**TGGT1_311310, protein phosphatase 2B catalytic subunit, calcineurin family phosphatse superfamily protein in Toxoplasma gondii**

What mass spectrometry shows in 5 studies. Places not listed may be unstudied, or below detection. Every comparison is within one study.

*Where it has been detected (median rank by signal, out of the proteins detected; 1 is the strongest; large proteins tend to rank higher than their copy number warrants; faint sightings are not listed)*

• tachyzoites [no. 630 of 4400 (3 studies, 500 to 640)]
• cultured cells [no. 520 of 2600 (1 study)]

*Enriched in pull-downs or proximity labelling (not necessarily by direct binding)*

• SDHB-HA pull-down vs QCR2-HA pull-down, in anti-HA immunoprecipitations from Toxoplasma gondii tachyzoites: quantified only in SDHB-HA IP (n=4)